**Proteome of Escherichia coli BW25113 Δlpd carrying an uninduced Pseudomonas formate dehydrogenase plasmid (1 to 464 of 1393)**

Deleting lpd removes lipoamide dehydrogenase, which pyruvate dehydrogenase and 2-oxoglutarate dehydrogenase need. This leaves Escherichia coli unable to generate enough energy from acetate unless another NADH source, such as a formate dehydrogenase, is supplied. This strain carries an IPTG-inducible plasmid encoding the NAD-dependent formate dehydrogenase from Pseudomonas and was sampled without inducer.

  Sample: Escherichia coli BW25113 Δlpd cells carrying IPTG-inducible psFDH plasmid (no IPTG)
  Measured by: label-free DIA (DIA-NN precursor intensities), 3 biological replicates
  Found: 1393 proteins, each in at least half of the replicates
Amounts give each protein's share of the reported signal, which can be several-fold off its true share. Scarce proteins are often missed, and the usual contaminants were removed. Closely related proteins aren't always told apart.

rank	gene	name	abundance (%)
1	aceA	Isocitrate lyase	6.8
2	tufA	Elongation factor Tu 1	4.4
3	ompA	Outer membrane protein A	3.5
4	dps	DNA protection during starvation protein	2
5	gapA	Glyceraldehyde-3-phosphate dehydrogenase A	1
6	ompC	Outer membrane protein C	1
7	aldA	Lactaldehyde dehydrogenase	0.97
8	eno	Enolase	0.97
9	aceB	Malate synthase A	0.97
10	pflB	Formate acetyltransferase 1	0.89
11	mdh	Malate dehydrogenase	0.87
12	adhE	Aldehyde-alcohol dehydrogenase	0.85
13	gpmA	2,3-bisphosphoglycerate-dependent phosphoglycerate mutase	0.85
14	dnaK	Chaperone protein DnaK	0.83
15	icd	Isocitrate dehydrogenase	0.79
16	lacI	Lactose operon repressor	0.77
17	fusA	Elongation factor G	0.76
18	purA	Adenylosuccinate synthetase	0.67
19	cysK	Cysteine synthase A	0.66
20	groL	60 kDa chaperonin	0.64
21	pykF	Pyruvate kinase I	0.62
22	sucC	Succinyl-CoA ligase	0.59
23	gatY	D-tagatose-1,6-bisphosphate aldolase subunit GatY	0.55
24	sodA	Superoxide dismutase	0.55
25	pgk	Phosphoglycerate kinase	0.53
26	dppA	Periplasmic dipeptide transport protein	0.52
27	atpA	ATP synthase subunit alpha	0.51
28	katE	Catalase HPII	0.49
29	gltA	Citrate synthase	0.48
30	rpoC	DNA-directed RNA polymerase subunit beta'	0.45
31	acs	Acetyl-coenzyme A synthetase	0.45
32	rpoB	DNA-directed RNA polymerase subunit beta	0.43
33	gadB	Glutamate decarboxylase beta	0.42
34	fbaB	Fructose-bisphosphate aldolase class 1	0.41
35	clpB	Chaperone protein ClpB	0.41
36	ompF	Outer membrane protein F	0.4
37	crr	Glucose-specific phosphotransferase enzyme IIA component	0.39
38	sucA	2-oxoglutarate dehydrogenase E1 component	0.39
39	ilvC	Ketol-acid reductoisomerase	0.39
40	osmC	Peroxiredoxin OsmC	0.38
41	atpD	ATP synthase subunit beta	0.38
42	acpP	Acyl carrier protein	0.37
43	gcvP	Glycine dehydrogenase (decarboxylating)	0.36
44	ahpC	Alkyl hydroperoxide reductase subunit C	0.35
45	fabB	3-oxoacyl-[acyl-carrier-protein] synthase 1	0.34
46	rpsA	30S ribosomal protein S1	0.34
47	talA	Transaldolase A	0.33
48	ompX	Outer membrane protein X	0.33
49	aceE	Pyruvate dehydrogenase E1 component	0.32
50	mglB	D-galactose-binding periplasmic protein	0.32
51	tsf	Elongation factor Ts	0.32
52	gnd	6-phosphogluconate dehydrogenase, decarboxylating	0.31
53	ygaU	Uncharacterized protein YgaU	0.31
54	ppsA	Phosphoenolpyruvate synthase	0.31
55	leuA	2-isopropylmalate synthase	0.3
56	acnA	Aconitate hydratase 1	0.3
57	metE	5-methyltetrahydropteroyltriglutamate--homocysteine methyltransferase	0.3
58	sdhA	Succinate dehydrogenase flavoprotein subunit	0.3
59	sucD	Succinyl-CoA ligase	0.29
60	pnp	Polyribonucleotide nucleotidyltransferase	0.28
61	tig	Trigger factor	0.27
62	ppa	Inorganic pyrophosphatase	0.26
63	pckA	Phosphoenolpyruvate carboxykinase	0.25
64	katG	Catalase-peroxidase	0.25
65	sucB	Dihydrolipoyllysine-residue succinyltransferase component of 2-oxoglutarate dehydrogenase complex	0.25
66	maeB	NADP-dependent malic enzyme	0.25
67	bamA	Outer membrane protein assembly factor BamA	0.25
68	metQ	D-methionine-binding lipoprotein MetQ	0.24
69	bfr	Bacterioferritin	0.24
70	groS	10 kDa chaperonin	0.24
71	talB	Transaldolase B	0.24
72	rpoA	DNA-directed RNA polymerase subunit alpha	0.23
73	aspC	Aspartate aminotransferase	0.23
74	yahK	Aldehyde reductase YahK	0.23
75	VLCVLYDDPVDGYPK	Formate dehydrogenase	0.23
76	aldB	Aldehyde dehydrogenase B	0.23
77	ompT	Protease 7	0.22
78	wrbA	NAD(P)H dehydrogenase (quinone)	0.22
79	pta	Phosphate acetyltransferase	0.22
80	fbaA	Fructose-bisphosphate aldolase class 2	0.22
81	ileS	Isoleucine--tRNA ligase	0.22
82	gcvT	Aminomethyltransferase	0.22
83	hupA	DNA-binding protein HU-alpha	0.22
84	ptsI	Phosphoenolpyruvate-protein phosphotransferase	0.22
85	rpsD	30S ribosomal protein S4	0.21
86	hldD	ADP-L-glycero-D-manno-heptose-6-epimerase	0.21
87	gatZ	D-tagatose-1,6-bisphosphate aldolase subunit GatZ	0.2
88	livJ	Leu/Ile/Val-binding protein	0.2
89	rplA	50S ribosomal protein L1	0.2
90	uspA	Universal stress protein A	0.2
91	rplF	50S ribosomal protein L6	0.2
92	rplE	50S ribosomal protein L5	0.2
93	rpsC	30S ribosomal protein S3	0.19
94	glyS	Glycine--tRNA ligase beta subunit	0.19
95	infB	Translation initiation factor IF-2	0.19
96	rplI	50S ribosomal protein L9	0.19
97	fliY	Cystine-binding periplasmic protein	0.19
98	asd	Aspartate-semialdehyde dehydrogenase	0.19
99	NYLPSHEWAR	Formate dehydrogenase	0.19
100	yeaG	Uncharacterized protein YeaG	0.19
101	pheT	Phenylalanine--tRNA ligase beta subunit	0.19
102	fabI	Enoyl-[acyl-carrier-protein] reductase	0.18
103	ppc	Phosphoenolpyruvate carboxylase	0.18
104	rplJ	50S ribosomal protein L10	0.17
105	cysP	Thiosulfate-binding protein	0.17
106	tktB	Transketolase 2	0.17
107	aspS	Aspartate--tRNA ligase	0.17
108	poxB	Pyruvate dehydrogenase [ubiquinone]	0.17
109	moaB	Molybdenum cofactor biosynthesis protein B	0.17
110	hns	DNA-binding protein H-NS	0.17
111	osmY	Osmotically-inducible protein Y	0.17
112	prs	Ribose-phosphate pyrophosphokinase	0.17
113	leuB	3-isopropylmalate dehydrogenase	0.17
114	pgi	Glucose-6-phosphate isomerase	0.17
115	pyrB	Aspartate carbamoyltransferase catalytic chain	0.17
116	rplL	50S ribosomal protein L7/L12	0.17
117	crp	cAMP-activated global transcriptional regulator CRP	0.17
118	sdhB	Succinate dehydrogenase iron-sulfur subunit	0.16
119	rplB	50S ribosomal protein L2	0.16
120	iscS	Cysteine desulfurase IscS	0.16
121	ydgA	Protein YdgA	0.16
122	ihfA	Integration host factor subunit alpha	0.16
123	cspC	Cold shock-like protein CspC	0.16
124	pykA	Pyruvate kinase II	0.16
125	frr	Ribosome-recycling factor	0.16
126	glyA	Serine hydroxymethyltransferase	0.16
127	arcA	Aerobic respiration control protein ArcA	0.16
128	aceF	Dihydrolipoyllysine-residue acetyltransferase component of pyruvate dehydrogenase complex	0.15
129	asnS	Asparagine--tRNA ligase	0.15
130	fabG	3-oxoacyl-[acyl-carrier-protein] reductase FabG	0.15
131	yjjK	Uncharacterized ABC transporter ATP-binding protein YjjK	0.15
132	tnaA	Tryptophanase	0.15
133	serA	D-3-phosphoglycerate dehydrogenase	0.15
134	tpiA	Triosephosphate isomerase	0.15
135	hchA	Molecular chaperone Hsp31 and glyoxalase 3	0.15
136	rpsB	30S ribosomal protein S2	0.15
137	argT	Lysine-arginine-ornithine-binding periplasmic protein	0.15
138	rpsI	30S ribosomal protein S9	0.14
139	rbsB	D-ribose-binding periplasmic protein	0.14
140	rplQ	50S ribosomal protein L17	0.14
141	rpsG	30S ribosomal protein S7	0.14
142	rpsE	30S ribosomal protein S5	0.14
143	rpsJ	30S ribosomal protein S10	0.14
144	gpr	L-glyceraldehyde 3-phosphate reductase	0.14
145	tolC	Outer membrane protein TolC	0.14
146	grpE	Protein GrpE	0.14
147	proS	Proline--tRNA ligase	0.14
148	htpG	Chaperone protein HtpG	0.14
149	grxB	Glutaredoxin-2	0.13
150	rpsF	30S ribosomal protein S6	0.13
151	gabT	4-aminobutyrate aminotransferase GabT	0.13
152	fabA	3-hydroxydecanoyl-[acyl-carrier-protein] dehydratase	0.13
153	osmE	Osmotically-inducible lipoprotein E	0.13
154	ygfZ	tRNA-modifying protein YgfZ	0.13
155	serS	Serine--tRNA ligase	0.13
156	pstS	Phosphate-binding protein PstS	0.13
157	rplD	50S ribosomal protein L4	0.13
158	adk	Adenylate kinase	0.13
159	lysS	Lysine--tRNA ligase	0.13
160	glcB	Malate synthase G	0.12
161	rplV	50S ribosomal protein L22	0.12
162	gabD	Succinate-semialdehyde dehydrogenase	0.12
163	sspA	Stringent starvation protein A	0.12
164	glnH	Glutamine-binding periplasmic protein	0.12
165	acuI	Probable acrylyl-CoA reductase AcuI	0.12
166	ydcL	Uncharacterized lipoprotein YdcL	0.12
167	manX	PTS system mannose-specific EIIAB component	0.12
168	carB	Carbamoyl-phosphate synthase large chain	0.12
169	rne	Ribonuclease E	0.12
170	nusA	Transcription termination/antitermination protein NusA	0.12
171	alaS	Alanine--tRNA ligase	0.12
172	ptsH	Phosphocarrier protein HPr	0.12
173	EILECFFEGR	Formate dehydrogenase	0.12
174	pepN	Aminopeptidase N	0.12
175	elaB	Protein ElaB	0.12
176	valS	Valine--tRNA ligase	0.12
177	serC	Phosphoserine aminotransferase	0.12
178	secA	Protein translocase subunit SecA	0.12
179	tpx	Thiol peroxidase	0.12
180	slyB	Outer membrane lipoprotein SlyB	0.11
181	lon	Lon protease	0.11
182	hupB	DNA-binding protein HU-beta	0.11
183	ydcS	Putative ABC transporter periplasmic-binding protein YdcS	0.11
184	potF	Putrescine-binding periplasmic protein	0.11
185	yajQ	UPF0234 protein YajQ	0.11
186	guaA	GMP synthase [glutamine-hydrolyzing]	0.11
187	pepD	Cytosol non-specific dipeptidase	0.11
188	rpsH	30S ribosomal protein S8	0.11
189	yqjD	Uncharacterized protein YqjD	0.11
190	rho	Transcription termination factor Rho	0.11
191	rpsM	30S ribosomal protein S13	0.11
192	deoB	Phosphopentomutase	0.11
193	guaB	Inosine-5'-monophosphate dehydrogenase	0.11
194	lysC	Lysine-sensitive aspartokinase 3	0.1
195	purL	Phosphoribosylformylglycinamidine synthase	0.1
196	leuS	Leucine--tRNA ligase	0.1
197	fkpA	FKBP-type peptidyl-prolyl cis-trans isomerase FkpA	0.1
198	udp	Uridine phosphorylase	0.1
199	pheS	Phenylalanine--tRNA ligase alpha subunit	0.1
200	gmhA	Phosphoheptose isomerase	0.1
201	minD	Septum site-determining protein MinD	0.1
202	rplC	50S ribosomal protein L3	0.1
203	metG	Methionine--tRNA ligase	0.1
204	tabA	Toxin-antitoxin biofilm protein TabA	0.1
205	dacC	D-alanyl-D-alanine carboxypeptidase DacC	0.099
206	rplO	50S ribosomal protein L15	0.099
207	mreB	Rod shape-determining protein MreB	0.098
208	rplY	50S ribosomal protein L25	0.098
209	acnB	Aconitate hydratase 2	0.096
210	purC	Phosphoribosylaminoimidazole-succinocarboxamide synthase	0.096
211	ridA	Enamine/imine deaminase	0.096
212	dapD	2,3,4,5-tetrahydropyridine-2,6-dicarboxylate N-succinyltransferase	0.096
213	gltI	Glutamate/aspartate periplasmic-binding protein	0.096
214	metB	Cystathionine gamma-synthase	0.095
215	hdhA	7-alpha-hydroxysteroid dehydrogenase	0.095
216	thrS	Threonine--tRNA ligase	0.095
217	pfkA	6-phosphofructokinase isozyme 1	0.093
218	glmS	Glutamine--fructose-6-phosphate aminotransferase [isomerizing]	0.093
219	sthA	Soluble pyridine nucleotide transhydrogenase	0.093
220	potD	Spermidine/putrescine-binding periplasmic protein	0.092
221	hslU	ATP-dependent protease ATPase subunit HslU	0.092
222	lrp	Leucine-responsive regulatory protein	0.092
223	uspE	Universal stress protein E	0.092
224	uspG	Universal stress protein G	0.09
225	gatA	Galactitol-specific phosphotransferase enzyme IIA component	0.09
226	slp	Outer membrane protein slp	0.09
227	ybjP	Uncharacterized lipoprotein YbjP	0.09
228	pal	Peptidoglycan-associated lipoprotein	0.089
229	ydfG	NADP-dependent 3-hydroxy acid dehydrogenase YdfG	0.089
230	deoD	Purine nucleoside phosphorylase DeoD-type	0.089
231	nuoC	NADH-quinone oxidoreductase subunit C/D	0.089
232	metK	S-adenosylmethionine synthase	0.088
233	gltX	Glutamate--tRNA ligase	0.088
234	rplK	50S ribosomal protein L11	0.087
235	yggE	Uncharacterized protein YggE	0.087
236	rplM	50S ribosomal protein L13	0.086
237	hisS	Histidine--tRNA ligase	0.086
238	ihfB	Integration host factor subunit beta	0.086
239	agp	Glucose-1-phosphatase	0.086
240	ndk	Nucleoside diphosphate kinase	0.085
241	cspE	Cold shock-like protein CspE	0.084
242	fadB	Fatty acid oxidation complex subunit alpha	0.084
243	glnA	Glutamine synthetase	0.084
244	ybaY	Uncharacterized lipoprotein YbaY	0.081
245	ackA	Acetate kinase	0.081
246	ycaC	Uncharacterized protein YcaC	0.081
247	ytfQ	ABC transporter periplasmic-binding protein YtfQ	0.081
248	yjbJ	UPF0337 protein YjbJ	0.081
249	rpoD	RNA polymerase sigma factor RpoD	0.081
250	deoC	Deoxyribose-phosphate aldolase	0.08
251	slyD	FKBP-type peptidyl-prolyl cis-trans isomerase SlyD	0.079
252	pyrI	Aspartate carbamoyltransferase regulatory chain	0.078
253	dkgA	2,5-diketo-D-gluconic acid reductase A	0.078
254	glmM	Phosphoglucosamine mutase	0.078
255	pepB	Peptidase B	0.077
256	ydbC	Putative oxidoreductase YdbC	0.077
257	rpsK	30S ribosomal protein S11	0.076
258	uspF	Universal stress protein F	0.076
259	galU	UTP--glucose-1-phosphate uridylyltransferase	0.075
260	qorA	Quinone oxidoreductase 1	0.075
261	ybeL	Uncharacterized protein YbeL	0.075
262	ppiB	Peptidyl-prolyl cis-trans isomerase B	0.075
263	trxA	Thioredoxin-1	0.075
264	rplP	50S ribosomal protein L16	0.075
265	yahO	Uncharacterized protein YahO	0.074
266	cysJ	Sulfite reductase	0.074
267	ahpF	Alkyl hydroperoxide reductase subunit F	0.074
268	tktA	Transketolase 1	0.073
269	dcp	Peptidyl-dipeptidase dcp	0.073
270	zwf	Glucose-6-phosphate 1-dehydrogenase	0.073
271	thrA	Bifunctional aspartokinase/homoserine dehydrogenase 1	0.073
272	hdeB	Acid stress chaperone HdeB	0.072
273	metC	Cystathionine beta-lyase MetC	0.072
274	ynhG	Probable L,D-transpeptidase YnhG	0.072
275	gstA	Glutathione S-transferase GstA	0.072
276	nadE	NH(3)-dependent NAD(+) synthetase	0.072
277	luxS	S-ribosylhomocysteine lyase	0.072
278	gyrA	DNA gyrase subunit A	0.072
279	rplS	50S ribosomal protein L19	0.071
280	recA	Protein RecA	0.07
281	panC	Pantothenate synthetase	0.07
282	fumA	Fumarate hydratase class I, aerobic	0.07
283	galF	UTP--glucose-1-phosphate uridylyltransferase	0.07
284	gyrB	DNA gyrase subunit B	0.07
285	msyB	Acidic protein MsyB	0.069
286	tolB	Protein TolB	0.069
287	rplR	50S ribosomal protein L18	0.069
288	pepA	Cytosol aminopeptidase	0.069
289	otsA	Alpha,alpha-trehalose-phosphate synthase	0.069
290	accA	Acetyl-coenzyme A carboxylase carboxyl transferase subunit alpha	0.068
291	aspA	Aspartate ammonia-lyase	0.068
292	pgl	6-phosphogluconolactonase	0.068
293	lepA	Elongation factor 4	0.068
294	rraA	Regulator of ribonuclease activity A	0.068
295	cysI	Sulfite reductase	0.067
296	prlC	Oligopeptidase A	0.067
297	metL	Bifunctional aspartokinase/homoserine dehydrogenase 2	0.067
298	tyrA	T-protein	0.066
299	greA	Transcription elongation factor GreA	0.066
300	glgC	Glucose-1-phosphate adenylyltransferase	0.066
301	glnS	Glutamine--tRNA ligase	0.065
302	sodB	Superoxide dismutase	0.065
303	purB	Adenylosuccinate lyase	0.065
304	sodC	Superoxide dismutase	0.064
305	pgm	Phosphoglucomutase	0.064
306	gdhA	NADP-specific glutamate dehydrogenase	0.064
307	glgA	Glycogen synthase	0.064
308	metH	Methionine synthase	0.063
309	yibT	Uncharacterized protein YibT	0.063
310	dapB	4-hydroxy-tetrahydrodipicolinate reductase	0.063
311	fadL	Long-chain fatty acid transport protein	0.063
312	mlaC	Probable phospholipid-binding protein MlaC	0.063
313	GGWNIADCVSHAYDLEAMHVGTVAAGR	Formate dehydrogenase	0.063
314	prr	Gamma-aminobutyraldehyde dehydrogenase	0.063
315	glgB	1,4-alpha-glucan branching enzyme GlgB	0.063
316	rpsP	30S ribosomal protein S16	0.063
317	nusG	Transcription termination/antitermination protein NusG	0.063
318	adhP	Alcohol dehydrogenase, propanol-preferring	0.062
319	artI	Putative ABC transporter arginine-binding protein 2	0.062
320	ppiD	Peptidyl-prolyl cis-trans isomerase D	0.061
321	ftsZ	Cell division protein FtsZ	0.061
322	rpsR	30S ribosomal protein S18	0.061
323	curA	NADPH-dependent curcumin reductase	0.061
324	kdsA	2-dehydro-3-deoxyphosphooctonate aldolase	0.061
325	infC	Translation initiation factor IF-3	0.061
326	pyrC	Dihydroorotase	0.061
327	dld	D-lactate dehydrogenase	0.061
328	maeA	NAD-dependent malic enzyme	0.06
329	treA	Periplasmic trehalase	0.06
330	sseA	3-mercaptopyruvate sulfurtransferase	0.06
331	atpF	ATP synthase subunit b	0.06
332	raiA	Ribosome-associated inhibitor A	0.059
333	thrC	Threonine synthase	0.059
334	polA	DNA polymerase I	0.059
335	yfhM	Uncharacterized lipoprotein YfhM	0.058
336	mdoG	Glucans biosynthesis protein G	0.058
337	yhcB	Inner membrane protein YhcB	0.058
338	pfkB	6-phosphofructokinase isozyme 2	0.058
339	dsbA	Thiol:disulfide interchange protein DsbA	0.058
340	yhjG	Uncharacterized protein YhjG	0.057
341	surA	Chaperone SurA	0.057
342	proA	Gamma-glutamyl phosphate reductase	0.057
343	eda	KHG/KDPG aldolase	0.057
344	ffh	Signal recognition particle protein	0.057
345	ymdB	O-acetyl-ADP-ribose deacetylase	0.056
346	yajO	Uncharacterized oxidoreductase YajO	0.056
347	rpsS	30S ribosomal protein S19	0.056
348	yfcH	Epimerase family protein YfcH	0.056
349	fabH	3-oxoacyl-[acyl-carrier-protein] synthase 3	0.056
350	purR	HTH-type transcriptional repressor PurR	0.055
351	atpG	ATP synthase gamma chain	0.055
352	ftsH	ATP-dependent zinc metalloprotease FtsH	0.054
353	cpxR	Transcriptional regulatory protein CpxR	0.054
354	mfd	Transcription-repair-coupling factor	0.054
355	clpP	ATP-dependent Clp protease proteolytic subunit	0.054
356	pmbA	Protein PmbA	0.054
357	btuE	Vitamin B12 transport periplasmic protein BtuE	0.054
358	fumC	Fumarate hydratase class II	0.054
359	pntA	NAD(P) transhydrogenase subunit alpha	0.054
360	rpiA	Ribose-5-phosphate isomerase A	0.053
361	rpsO	30S ribosomal protein S15	0.053
362	fldA	Flavodoxin-1	0.053
363	rodZ	Cytoskeleton protein RodZ	0.053
364	acrA	Multidrug efflux pump subunit AcrA	0.053
365	ompR	Transcriptional regulatory protein OmpR	0.053
366	uvrA	UvrABC system protein A	0.052
367	yaeH	UPF0325 protein YaeH	0.052
368	zapB	Cell division protein ZapB	0.052
369	yfbU	UPF0304 protein YfbU	0.052
370	rplN	50S ribosomal protein L14	0.052
371	yegP	UPF0339 protein YegP	0.052
372	upp	Uracil phosphoribosyltransferase	0.052
373	hflK	Modulator of FtsH protease HflK	0.051
374	topA	DNA topoisomerase 1	0.051
375	cydA	Cytochrome bd-I ubiquinol oxidase subunit 1	0.051
376	malE	Maltose-binding periplasmic protein	0.05
377	rplU	50S ribosomal protein L21	0.05
378	tyrS	Tyrosine--tRNA ligase	0.05
379	hflC	Modulator of FtsH protease HflC	0.05
380	skp	Chaperone protein Skp	0.049
381	prfB	Peptide chain release factor 2	0.049
382	glk	Glucokinase	0.049
383	mtlD	Mannitol-1-phosphate 5-dehydrogenase	0.049
384	yciO	Uncharacterized protein YciO	0.049
385	accD	Acetyl-coenzyme A carboxylase carboxyl transferase subunit beta	0.049
386	gstB	Glutathione S-transferase GstB	0.049
387	grxD	Glutaredoxin-4	0.049
388	phoP	Transcriptional regulatory protein PhoP	0.048
389	ivy	Inhibitor of vertebrate lysozyme	0.048
390	ribE	6,7-dimethyl-8-ribityllumazine synthase	0.048
391	yccJ	Uncharacterized protein YccJ	0.048
392	glgP	Glycogen phosphorylase	0.048
393	typA	GTP-binding protein TypA/BipA	0.048
394	yicC	UPF0701 protein YicC	0.048
395	pepQ	Xaa-Pro dipeptidase	0.048
396	hldE	Bifunctional protein HldE	0.048
397	ldhA	D-lactate dehydrogenase	0.047
398	ydjA	Putative NAD(P)H nitroreductase YdjA	0.047
399	bamC	Outer membrane protein assembly factor BamC	0.047
400	yeeZ	Protein YeeZ	0.046
401	argS	Arginine--tRNA ligase	0.046
402	fklB	FKBP-type 22 kDa peptidyl-prolyl cis-trans isomerase	0.046
403	fadA	3-ketoacyl-CoA thiolase	0.046
404	degQ	Periplasmic pH-dependent serine endoprotease DegQ	0.046
405	ybeZ	PhoH-like protein	0.045
406	grxC	Glutaredoxin-3	0.045
407	ygiN	Probable quinol monooxygenase YgiN	0.045
408	rob	Right origin-binding protein	0.044
409	ushA	Protein UshA	0.044
410	osmF	Putative osmoprotectant uptake system substrate-binding protein OsmF	0.044
411	ydhF	Oxidoreductase YdhF	0.044
412	pheA	P-protein	0.044
413	argG	Argininosuccinate synthase	0.044
414	phnB	Protein PhnB	0.044
415	nuoG	NADH-quinone oxidoreductase subunit G	0.043
416	yqjG	Glutathionyl-hydroquinone reductase YqjG	0.043
417	clpA	ATP-dependent Clp protease ATP-binding subunit ClpA	0.043
418	cbpA	Curved DNA-binding protein	0.043
419	ycfD	50S ribosomal protein L16 arginine hydroxylase	0.043
420	rplT	50S ribosomal protein L20	0.043
421	TMPYNGMTPHISGTTLTAQAR	Formate dehydrogenase	0.043
422	can	Carbonic anhydrase 2	0.043
423	rplX	50S ribosomal protein L24	0.042
424	msrA	Peptide methionine sulfoxide reductase MsrA	0.042
425	rpmD	50S ribosomal protein L30	0.042
426	lptD	LPS-assembly protein LptD	0.042
427	ftsY	Signal recognition particle receptor FtsY	0.042
428	ydgH	Protein YdgH	0.042
429	cyoA	Cytochrome bo(3) ubiquinol oxidase subunit 2	0.041
430	pepP	Xaa-Pro aminopeptidase	0.041
431	speA	Biosynthetic arginine decarboxylase	0.041
432	thiC	Phosphomethylpyrimidine synthase	0.041
433	tyrB	Aromatic-amino-acid aminotransferase	0.041
434	map	Methionine aminopeptidase	0.041
435	cyoB	Cytochrome bo(3) ubiquinol oxidase subunit 1	0.04
436	ugpB	sn-glycerol-3-phosphate-binding periplasmic protein UgpB	0.04
437	nrdA	Ribonucleoside-diphosphate reductase 1 subunit alpha	0.04
438	mtlA	PTS system mannitol-specific EIICBA component	0.04
439	trpB	Tryptophan synthase beta chain	0.04
440	der		0.04
441	atpH	ATP synthase subunit delta	0.04
442	gcvH	Glycine cleavage system H protein	0.04
443	speB	Agmatinase	0.039
444	plsB	Glycerol-3-phosphate acyltransferase	0.039
445	metF	5,10-methylenetetrahydrofolate reductase	0.039
446	rnr	Ribonuclease R	0.039
447	yeaY	Uncharacterized lipoprotein YeaY	0.039
448	panB	3-methyl-2-oxobutanoate hydroxymethyltransferase	0.039
449	yghU	Disulfide-bond oxidoreductase YghU	0.039
450	yggX	Probable Fe(2+)-trafficking protein	0.039
451	mscS	Small-conductance mechanosensitive channel	0.039
452	hisD	Histidinol dehydrogenase	0.038
453	dadX	Alanine racemase, catabolic	0.038
454	metA	Homoserine O-succinyltransferase	0.038
455	rpsQ	30S ribosomal protein S17	0.038
456	fabD	Malonyl CoA-acyl carrier protein transacylase	0.038
457	ydeI	Uncharacterized protein YdeI	0.038
458	rpmC	50S ribosomal protein L29	0.038
459	yidC	Membrane protein insertase YidC	0.037
460	qmcA	Protein QmcA	0.037
461	yniA	Uncharacterized protein YniA	0.037
462	lsrB	Autoinducer 2-binding protein LsrB	0.037
463	dapA	4-hydroxy-tetrahydrodipicolinate synthase	0.037
464	rhlB	ATP-dependent RNA helicase RhlB	0.037

Isocitrate lyase (AceA) is the most abundant protein and malate synthase (AceB) is also high, marking an active glyoxylate shunt. Values are each protein's share of the total measured signal, not absolute amounts.